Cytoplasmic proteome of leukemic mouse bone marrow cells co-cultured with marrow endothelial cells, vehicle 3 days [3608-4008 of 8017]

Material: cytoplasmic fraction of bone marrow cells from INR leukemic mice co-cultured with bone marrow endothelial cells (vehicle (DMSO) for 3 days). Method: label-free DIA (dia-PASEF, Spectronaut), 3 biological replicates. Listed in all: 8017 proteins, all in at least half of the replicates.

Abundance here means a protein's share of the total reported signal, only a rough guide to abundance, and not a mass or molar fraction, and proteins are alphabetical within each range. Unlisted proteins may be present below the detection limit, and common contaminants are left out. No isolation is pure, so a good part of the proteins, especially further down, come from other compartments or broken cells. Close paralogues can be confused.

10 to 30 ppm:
symbol	protein_name
Aar2	Protein AAR2 homolog
Aatf	Protein AATF
Abhd5	1-acylglycerol-3-phosphate O-acyltransferase ABHD5
Abl1	Tyrosine-protein kinase ABL1
Acad9	Complex I assembly factor ACAD9, mitochondrial
Afg2b	ATPase family gene 2 protein homolog B
Agfg2	Arf-GAP domain and FG repeat-containing protein 2
Akr1b7	Aldo-keto reductase family 1 member B7
Aldh3a1	Aldehyde dehydrogenase, dimeric NADP-preferring
Alkbh1	Nucleic acid dioxygenase ALKBH1
Alkbh4	Alpha-ketoglutarate-dependent dioxygenase alkB homolog 4
Angel2	Protein angel homolog 2
Ankmy2	Ankyrin repeat and MYND domain-containing protein 2
Ankrd27	Ankyrin repeat domain-containing protein 27
Anln	Anillin
Ap4m1	AP-4 complex subunit mu-1
Ap5b1	AP-5 complex subunit beta-1
Aplf	Aprataxin and PNK-like factor
Arap3	Arf-GAP with Rho-GAP domain, ANK repeat and PH domain-containing protein 3
Arfgap3	ADP-ribosylation factor GTPase-activating protein 3
Arhgap10	Rho GTPase-activating protein 10
Arhgap22	Rho GTPase-activating protein 22
Arhgef10l	Rho guanine nucleotide exchange factor 10-like protein
Arid1b	AT-rich interactive domain-containing protein 1B
Arih2	E3 ubiquitin-protein ligase ARIH2
Arl6ip4	ADP-ribosylation factor-like protein 6-interacting protein 4
Arl8a	ADP-ribosylation factor-like protein 8A
Asb6	Ankyrin repeat and SOCS box protein 6
Asf1b	Histone chaperone ASF1B
Atg16l1	Autophagy-related protein 16-1
Atg2a	Autophagy-related protein 2 homolog A
Atg4a	Cysteine protease ATG4A
Atl1	Atlastin-1
Atp2b1	Plasma membrane calcium-transporting ATPase 1
Atp5if1	ATPase inhibitor, mitochondrial
Atp5mg	ATP synthase F(0) complex subunit g, mitochondrial
Atrx	Transcriptional regulator ATRX
Avl9	Late secretory pathway protein AVL9 homolog
Bach1	Transcription regulator protein BACH1
Bcap31	B-cell receptor-associated protein 31
Bcl7c	B-cell CLL/lymphoma 7 protein family member C
Bin3	Bridging integrator 3
Bloc1s4	Biogenesis of lysosome-related organelles complex 1 subunit 4
Bltp3b	Bridge-like lipid transfer protein family member 3B
Bmi1	Polycomb complex protein BMI-1
Bnip2	BCL2/adenovirus E1B 19 kDa protein-interacting protein 2
Bora	Protein aurora borealis
Borcs6	BLOC-1-related complex subunit 6
Brap	BRCA1-associated protein
Bsdc1	BSD domain-containing protein 1
Camk1	Calcium/calmodulin-dependent protein kinase type 1
Camk1d	Calcium/calmodulin-dependent protein kinase type 1D
Casc3	Protein CASC3
Cbll1	E3 ubiquitin-protein ligase Hakai
Ccdc117	Coiled-coil domain-containing protein 117
Ccdc43	Coiled-coil domain-containing protein 43
Ccdc97	Coiled-coil domain-containing protein 97
Ccnl2	Cyclin-L2
Ccr1	C-C chemokine receptor type 1
Cd63	CD63 antigen
Cdc42bpb	Serine/threonine-protein kinase MRCK beta
Cenpa	Histone H3-like centromeric protein A
Cep43	Centrosomal protein 43
Cers2	Ceramide synthase 2
Cetn3	Centrin-3
Cfap418	Cilia- and flagella-associated protein 418
Cgnl1	Cingulin-like protein 1
Chd1l	Chromodomain-helicase-DNA-binding protein 1-like
Chek2	Serine/threonine-protein kinase Chk2
Cic	Protein capicua homolog
Clec2i	C-type lectin domain family 2 member I
Cnot4	CCR4-NOT transcription complex subunit 4
Cnp	2',3'-cyclic-nucleotide 3'-phosphodiesterase
Cnpy4	Protein canopy homolog 4
Cops9	COP9 signalosome complex subunit 9
Cpt1a	Carnitine O-palmitoyltransferase 1, liver isoform
Crtc3	CREB-regulated transcription coactivator 3
Cstf3	Cleavage stimulation factor subunit 3
Ctu1	Cytoplasmic tRNA 2-thiolation protein 1
Cwc25	Pre-mRNA-splicing factor CWC25 homolog
Cxxc1	CXXC-type zinc finger protein 1
Cyp51a1	Lanosterol 14-alpha demethylase
Dalrd3	DALR anticodon-binding domain-containing protein 3
Dcaf13	DDB1- and CUL4-associated factor 13
Dcp1a	mRNA-decapping enzyme 1A
Ddx27	Probable ATP-dependent RNA helicase DDX27
Ddx55	ATP-dependent RNA helicase DDX55
Ddx56	Probable ATP-dependent RNA helicase DDX56
Dennd10	DENN domain-containing protein 10
Dennd3	DENN domain-containing protein 3
Derl1	Derlin-1
Dgcr8	Microprocessor complex subunit DGCR8
Dgkg	Diacylglycerol kinase gamma
Dhrs11	Dehydrogenase/reductase SDR family member 11
Dmd	Dystrophin
Dmxl2	DmX-like protein 2
Dnajb11	DnaJ homolog subfamily B member 11
Dnajc3	DnaJ homolog subfamily C member 3
Dph6	Diphthine--ammonia ligase
Dst	Dystonin
Dvl3	Segment polarity protein dishevelled homolog DVL-3
Dync2i2	Cytoplasmic dynein 2 intermediate chain 2
Dyrk1a	Dual specificity tyrosine-phosphorylation-regulated kinase 1A
Ecd	Protein ecdysoneless homolog
Ehmt2	Histone-lysine N-methyltransferase EHMT2
Eif4e3	Eukaryotic translation initiation factor 4E type 3
Eif4enif1	Eukaryotic translation initiation factor 4E transporter
Elf1	ETS-related transcription factor Elf-1
Ell	RNA polymerase II elongation factor ELL
Elp6	Elongator complex protein 6
Entpd1	Ectonucleoside triphosphate diphosphohydrolase 1
Ep300	Histone acetyltransferase p300
Epb41	Protein 4.1
Ephb2	Ephrin type-B receptor 2
Epm2aip1	EPM2A-interacting protein 1
Epsti1	Epithelial-stromal interaction protein 1
Ercc2	General transcription and DNA repair factor IIH helicase subunit XPD
Ercc3	General transcription and DNA repair factor IIH helicase/translocase subunit XPB
Ercc4	DNA repair endonuclease XPF
Ergic1	Endoplasmic reticulum-Golgi intermediate compartment protein 1
Esf1	ESF1 homolog
Ethe1	Persulfide dioxygenase ETHE1, mitochondrial
Fam133b	Protein FAM133B
Fam136a	Protein FAM136A
Fam76b	Protein FAM76B
Fbxo21	F-box only protein 21
Fbxo4	F-box only protein 4
Fbxo42	F-box only protein 42
Fbxo45	F-box/SPRY domain-containing protein 1
Fer1l4	Fer-1-like protein 4
Ferry3	FERRY endosomal RAB5 effector complex subunit 3
Firrm	FIGNL1-interacting regulator of recombination and mitosis
Fkbp15	FK506-binding protein 15
Fkbp9	Peptidyl-prolyl cis-trans isomerase FKBP9
Foxk2	Forkhead box protein K2
Foxp1	Forkhead box protein P1
Fry	Protein furry homolog
Ftsj3	pre-rRNA 2'-O-ribose RNA methyltransferase FTSJ3
Fyco1	FYVE and coiled-coil domain-containing protein 1
Gatad2a	Transcriptional repressor p66 alpha
Gcc2	GRIP and coiled-coil domain-containing protein 2
Gem	GTP-binding protein GEM
Gemin6	Gem-associated protein 6
Gfm1	Elongation factor G, mitochondrial
Glyr1	Cytokine-like nuclear factor N-PAC
Gng2	Guanine nucleotide-binding protein G(I)/G(S)/G(O) subunit gamma-2
Gng5	Guanine nucleotide-binding protein G(I)/G(S)/G(O) subunit gamma-5
Golga2	Golgin subfamily A member 2
Golt1b	Vesicle transport protein GOT1B
Gpalpp1	GPALPP motifs-containing protein 1
Gpcpd1	Glycerophosphocholine phosphodiesterase GPCPD1
Gphn	Gephyrin
Gpn3	GPN-loop GTPase 3
Gpsm3	G-protein-signaling modulator 3
Gtse1	G2 and S phase-expressed protein 1
H2-Q7	H-2 class I histocompatibility antigen, Q7 alpha chain
Hadhb	Trifunctional enzyme subunit beta, mitochondrial
Haus1	HAUS augmin-like complex subunit 1
Haus2	HAUS augmin-like complex subunit 2
Hdac6	Protein deacetylase HDAC6
Helz	Probable helicase with zinc finger domain
Hid1	Protein HID1
Hip1	Huntingtin-interacting protein 1
Hmg20a	High mobility group protein 20A
Hmga2	High mobility group protein HMGI-C
Hmox2	Heme oxygenase 2
Homer1	Homer protein homolog 1
Hsd17b12	Very-long-chain 3-oxoacyl-CoA reductase
Hsf1	Heat shock factor protein 1
Hspg2	Basement membrane-specific heparan sulfate proteoglycan core protein
Hykk	Hydroxylysine kinase
Idua	Alpha-L-iduronidase
Ifit1	Antiviral innate immune response effector IFIT1
Igf2bp3	Insulin-like growth factor 2 mRNA-binding protein 3
Imp4	U3 small nucleolar ribonucleoprotein protein IMP4
Ints1	Integrator complex subunit 1
Ints4	Integrator complex subunit 4
Ints6	Integrator complex subunit 6
Irak1	Interleukin-1 receptor-associated kinase 1
Itch	E3 ubiquitin-protein ligase Itchy
Itga4	Integrin alpha-4
Itgam	Integrin alpha-M
Itgav	Integrin alpha-V
Jade3	Protein Jade-3
Jakmip1	Janus kinase and microtubule-interacting protein 1
Kank3	KN motif and ankyrin repeat domain-containing protein 3
Kbtbd4	Kelch repeat and BTB domain-containing protein 4
Kdm2a	Lysine-specific demethylase 2A
Kdm3a	Lysine-specific demethylase 3A
Knstrn	Small kinetochore-associated protein
Lamb1	Laminin subunit beta-1
Lca5	Lebercilin
Leo1	RNA polymerase-associated protein LEO1
Limk2	LIM domain kinase 2
Lonp1	Lon protease homolog, mitochondrial
Lpin1	Phosphatidate phosphatase LPIN1
Lrch1	Leucine-rich repeat and calponin homology domain-containing protein 1
Lrpap1	Alpha-2-macroglobulin receptor-associated protein
Lrpprc	Leucine-rich PPR motif-containing protein, mitochondrial
Lrrc7	Leucine-rich repeat-containing protein 7
Lss	Lanosterol synthase
Map2k6	Dual specificity mitogen-activated protein kinase kinase 6
Map2k7	Dual specificity mitogen-activated protein kinase kinase 7
Map3k5	Mitogen-activated protein kinase kinase kinase 5
Map4k5	Mitogen-activated protein kinase kinase kinase kinase 5
Mapk7	Mitogen-activated protein kinase 7
Mblac1	Metallo-beta-lactamase domain-containing protein 1
Mcu	Calcium uniporter protein, mitochondrial
Me1	NADP-dependent malic enzyme
Med1	Mediator of RNA polymerase II transcription subunit 1
Med11	Mediator of RNA polymerase II transcription subunit 11
Med4	Mediator of RNA polymerase II transcription subunit 4
Mef2d	Myocyte-specific enhancer factor 2D
Mesd	LRP chaperone MESD
Mettl25	Probable methyltransferase-like protein 25
Mettl3	N(6)-adenosine-methyltransferase catalytic subunit METTL3
Mier1	Mesoderm induction early response protein 1
Mkrn2	E3 ubiquitin-protein ligase makorin-2
Mphosph10	U3 small nucleolar ribonucleoprotein protein MPP10
Mprip	Myosin phosphatase Rho-interacting protein
Mrgbp	MRG/MORF4L-binding protein
Mrpl12	Large ribosomal subunit protein bL12m
Mrps22	Small ribosomal subunit protein mS22
Muc13	Mucin-13
Myb	Transcriptional activator Myb
Mydgf	Myeloid-derived growth factor
N4bp1	NEDD4-binding protein 1
Nck2	Cytoplasmic protein NCK2
Ncoa1	Nuclear receptor coactivator 1
Ncoa2	Nuclear receptor coactivator 2
Neil1	Endonuclease 8-like 1
Nf1	Neurofibromin
Nf2	Merlin
Nfkbia	NF-kappa-B inhibitor alpha
Ngly1	Peptide-N(4)-(N-acetyl-beta-glucosaminyl)asparagine amidase
Nherf2	Na(+)/H(+) exchange regulatory cofactor NHE-RF2
Nhsl3	NHS-like protein 3
Nipbl	Nipped-B-like protein
Nipsnap3b	Protein NipSnap homolog 3B
Nlrc4	NLR family CARD domain-containing protein 4
Nmd3	60S ribosomal export protein NMD3
Nme7	Nucleoside diphosphate kinase homolog 7
Nphp3	Nephrocystin-3
Nrbf2	Nuclear receptor-binding factor 2
Nudt16l1	Tudor-interacting repair regulator protein
Nuf2	Kinetochore protein Nuf2
Nup153	Nuclear pore complex protein Nup153
Nup37	Nucleoporin Nup37
Nup58	Nucleoporin p58/p45
P4ha2	Prolyl 4-hydroxylase subunit alpha-2
Paat	ATPase PAAT
Padi1	Protein-arginine deiminase type-1
Padi4	Protein-arginine deiminase type-4
Pakap	PALM2-AKAP2 fusion protein
Pank3	Pantothenate kinase 3
Parp8	Protein mono-ADP-ribosyltransferase PARP8
Pcbd2	Pterin-4-alpha-carbinolamine dehydratase 2
Pccb	Propionyl-CoA carboxylase beta chain, mitochondrial
Pcf11	Pre-mRNA cleavage complex 2 protein Pcf11
Pdhb	Pyruvate dehydrogenase E1 component subunit beta, mitochondrial
Pik3ca	Phosphatidylinositol 4,5-bisphosphate 3-kinase catalytic subunit alpha isoform
Pitrm1	Presequence protease, mitochondrial
Pkn2	Serine/threonine-protein kinase N2
Plcb2	1-phosphatidylinositol 4,5-bisphosphate phosphodiesterase beta-2
Pnisr	Arginine/serine-rich protein PNISR
Polr1b	DNA-directed RNA polymerase I subunit RPA2
Pop4	Ribonuclease P protein subunit p29
Ppfibp1	Liprin-beta-1
Ppp1r11	E3 ubiquitin-protein ligase PPP1R11
Ppp1r13b	Apoptosis-stimulating of p53 protein 1
Prc1	Protein regulator of cytokinesis 1
Prmt6	Protein arginine N-methyltransferase 6
Psd4	PH and SEC7 domain-containing protein 4
Psrc1	Proline/serine-rich coiled-coil protein 1
Ptp4a2	Protein tyrosine phosphatase type IVA 2
Ptpn9	Tyrosine-protein phosphatase non-receptor type 9
Ptpra	Receptor-type tyrosine-protein phosphatase alpha
Q3TQI7	Splicing factor C9orf78 homolog
Q3UE31	Uncharacterized protein KIAA0930 homolog
Q91WD4	UPF0415 protein C7orf25 homolog
Q9CYI0	Protein Njmu-R1
R3hcc1l	Coiled-coil domain-containing protein R3HCC1L
Rab11fip1	Rab11 family-interacting protein 1
Rab43	Ras-related protein Rab-43
Rab8b	Ras-related protein Rab-8B
Rai14	Ankycorbin
Ralgapa2	Ral GTPase-activating protein subunit alpha-2
Rbm14	RNA-binding protein 14
Rbm28	RNA-binding protein 28
Rbpj	Recombining binding protein suppressor of hairless
Reep5	Receptor expression-enhancing protein 5
Rere	Arginine-glutamic acid dipeptide repeats protein
Rgl2	Ral guanine nucleotide dissociation stimulator-like 2
Rgp1	RAB6A-GEF complex partner protein 2
Rgs14	Regulator of G-protein signaling 14
Rimoc1	RAB7A-interacting MON1-CCZ1 complex subunit 1
Ring1	E3 ubiquitin-protein ligase RING1
Rlim	E3 ubiquitin-protein ligase RLIM
Rmnd5a	E3 ubiquitin-protein ligase RMND5A
Rnasel	2-5A-dependent ribonuclease
Rnf2	E3 ubiquitin-protein ligase RING2
Rogdi	Protein rogdi homolog
Rpl7l1	Large ribosomal subunit protein uL30-like 1
Rptor	Regulatory-associated protein of mTOR
Rrp1b	Ribosomal RNA processing protein 1 homolog B
Rsrc1	Serine/Arginine-related protein 53
Rwdd2b	RWD domain-containing protein 2B
Rxrb	Retinoic acid receptor RXR-beta
Scaf1	Splicing factor, arginine/serine-rich 19
Scamp1	Secretory carrier-associated membrane protein 1
Scnm1	Sodium channel modifier 1
Scoc	Short coiled-coil protein
Sec61b	Protein transport protein Sec61 subunit beta
Secisbp2	Selenocysteine insertion sequence-binding protein 2
Selenof	Selenoprotein F
Senp6	Sentrin-specific protease 6
Sepsecs	O-phosphoseryl-tRNA(Sec) selenium transferase
Septin10	Septin-10
Setx	Probable helicase senataxin
Sh2b1	SH2B adapter protein 1
Shank3	SH3 and multiple ankyrin repeat domains protein 3
Shfl	Shiftless antiviral inhibitor of ribosomal frameshifting protein homolog
Shkbp1	SH3KBP1-binding protein 1
Sirt7	NAD-dependent protein deacetylase sirtuin-7
Slc39a10	Zinc transporter ZIP10
Smn1	Survival motor neuron protein
Smpd1	Sphingomyelin phosphodiesterase
Snapc4	snRNA-activating protein complex subunit 4
Sntb2	Beta-2-syntrophin
Snupn	Snurportin-1
Spart	Spartin
Spata13	Spermatogenesis-associated protein 13
Ssh2	Protein phosphatase Slingshot homolog 2
Ssr4	Translocon-associated protein subunit delta
Stx8	Syntaxin-8
Suclg2	Succinate--CoA ligase [GDP-forming] subunit beta, mitochondrial
Suox	Sulfite oxidase, mitochondrial
Supt7l	STAGA complex 65 subunit gamma
Syngr2	Synaptogyrin-2
Tada1	Transcriptional adapter 1
Tada3	Transcriptional adapter 3
Tango6	Transport and Golgi organization protein 6 homolog
Tapbp	Tapasin
Tbc1d10b	TBC1 domain family member 10B
Tbc1d23	TBC1 domain family member 23
Tbc1d24	TBC1 domain family member 24
Tbc1d25	TBC1 domain family member 25
Tbl3	Transducin beta-like protein 3
Tdp1	Tyrosyl-DNA phosphodiesterase 1
Ten1	CST complex subunit TEN1
Tep1	Telomerase protein component 1
Thoc6	THO complex subunit 6 homolog
Timm8a1	Mitochondrial import inner membrane translocase subunit Tim8 A
Tm9sf2	Transmembrane 9 superfamily member 2
Tmed4	Transmembrane emp24 domain-containing protein 4
Tmem33	Transmembrane protein 33
Tmx3	Protein disulfide-isomerase TMX3
Tnks1bp1	182 kDa tankyrase-1-binding protein
Tp53rkb	EKC/KEOPS complex subunit Tp53rkb
Tpmt	Thiopurine S-methyltransferase
Tprkb	EKC/KEOPS complex subunit Tprkb
Traf6	TNF receptor-associated factor 6
Trim11	E3 ubiquitin-protein ligase TRIM11
Trim32	E3 ubiquitin-protein ligase TRIM32
Trim65	E3 ubiquitin-protein ligase TRIM65
Trmt61a	tRNA (adenine(58)-N(1))-methyltransferase catalytic subunit TRMT61A
Trpc4ap	Short transient receptor potential channel 4-associated protein
Tsc2	Tuberin
Tsen2	tRNA-splicing endonuclease subunit Sen2
Tti2	TELO2-interacting protein 2
Tubb2b	Tubulin beta-2B chain
Tube1	Tubulin epsilon chain
Txlng	Gamma-taxilin
Txnrd3	Thioredoxin reductase 3
Ube2e1	Ubiquitin-conjugating enzyme E2 E1
Uck1	Uridine-cytidine kinase 1
Ufl1	E3 UFM1-protein ligase 1
Ugt1a7	UDP-glucuronosyltransferase 1A7
Uros	Uroporphyrinogen-III synthase
Usp28	Ubiquitin carboxyl-terminal hydrolase 28
Usp38	Ubiquitin carboxyl-terminal hydrolase 38
Usp9y	Ubiquitin carboxyl-terminal hydrolase 9Y
Utp15	U3 small nucleolar RNA-associated protein 15 homolog
Vhl	von Hippel-Lindau disease tumor suppressor
Virma	Protein virilizer homolog
Vps18	Vacuolar protein sorting-associated protein 18 homolog
Vps45	Vacuolar protein sorting-associated protein 45
Vti1a	Vesicle transport through interaction with t-SNAREs homolog 1A
Vti1b	Vesicle transport through interaction with t-SNAREs homolog 1B
Wdr55	WD repeat-containing protein 55
Wdr74	WD repeat-containing protein 74
Wdr76	WD repeat-containing protein 76
Wdsub1	WD repeat, SAM and U-box domain-containing protein 1
Xrcc1	DNA repair protein XRCC1
Ydjc	Carbohydrate deacetylase
Zc3h11a	Zinc finger CCCH domain-containing protein 11A
Zcchc4	rRNA N(6)-adenosine-methyltransferase ZCCHC4
Zfand2b	AN1-type zinc finger protein 2B
Zmat2	Zinc finger matrin-type protein 2
Znf507	Zinc finger protein 507
Zyg11b	Protein zyg-11 homolog B